Title: ATX1 (Copper transport protein ATX1), Arabidopsis thaliana [Q94BT9]

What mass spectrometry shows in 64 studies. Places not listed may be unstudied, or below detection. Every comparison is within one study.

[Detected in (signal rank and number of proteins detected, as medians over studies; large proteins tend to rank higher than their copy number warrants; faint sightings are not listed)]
• cultured cells | #290 of 3500 (3 studies, 210 to 980)
• cell suspension culture | #360 of 4800 (1 study)
• dry seed | #370 of 2800 (1 study)
• seed | #320 of 1400 (3 studies, 270 to 460)
• whole plant | #600 of 4600 (5 studies, 400 to 1500)
• root | #700 of 4700 (6 studies, 220 to 2900)
• leaf | #570 of 2500 (13 studies, middle half 460 to 740)
• rosette | #640 of 2500 (5 studies, 230 to 710)
• seedling | #940 of 4200 (18 studies, middle half 600 to 1400)
• shoot | #990 of 4100 (6 studies, 280 to 2600)
• seedling (Arabidopsis thaliana with Actinacidiphila bryophytorum) | #1300 of 2400 (1 study)
• seedling (Arabidopsis thaliana with Actinacidiphila cocklensis) | #1300 of 2400 (1 study)
• leaf epidermis (Arabidopsis thaliana with Fusarium graminearum) | #1900 of 3600 (1 study)

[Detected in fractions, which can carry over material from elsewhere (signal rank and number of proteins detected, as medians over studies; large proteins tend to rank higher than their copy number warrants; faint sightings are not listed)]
• seedling, heat-stable proteome | #120 of 650 (1 study)
• cell suspension culture, soluble fraction | #360 of 6000 (1 study)
• hypocotyl, cytosol | #270 of 2900 (1 study)
• seed, monosomes | #480 of 6300 (1 study)
• seed, polysomes | #630 of 5300 (1 study)
• leaf, membranes | #750 of 2600 (1 study)

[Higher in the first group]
• top1top2 double knockout vs wild type Col-0 [endogenous peptides extracted from leaves of 6-week-old Arabidopsis thaliana plants]: 2.5× (n=3)
• rof1 rof2 double mutant vs wild type, both at 22 °C [rof1 rof2 double mutant Arabidopsis thaliana seedlings vs wild-type Arabidopsis thaliana seedlings]: 2.2× (n=3)
• var1-1 mutant vs wild type, under cold stress at 12 °C [whole Arabidopsis thaliana plants]: 1.6× (n=3)

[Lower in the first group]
• phosphate vs phosphate-starved [Arabidopsis thaliana suspension cell cultures]: 1.9× (n=4)
• phosphite vs phosphate-starved [Arabidopsis thaliana suspension cell cultures]: 1.5× (n=4)
• hypk-3 mutant vs wild type [leaves of Arabidopsis thaliana plants]: 1.5× (n=3)
• amiNAA10 knockdown vs wild type [leaves of Arabidopsis thaliana]: 1.7× (n=3)
• G. diazotrophicus PAL5 volatiles (21 days) vs no volatiles [roots of Arabidopsis thaliana seedlings]: 2.2× (n=3)

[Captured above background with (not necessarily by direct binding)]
• TurboID-ROP6 pull-down vs TurboID-YFP alone, both mock-treated [streptavidin pull-downs from 7-day-old Arabidopsis thaliana seedlings expressing TurboID-Venus-ROP6 vs streptavidin pull-downs from 7-day-old Arabidopsis thaliana seedlings expressing TurboID-YFP]: 6.6× (n=3)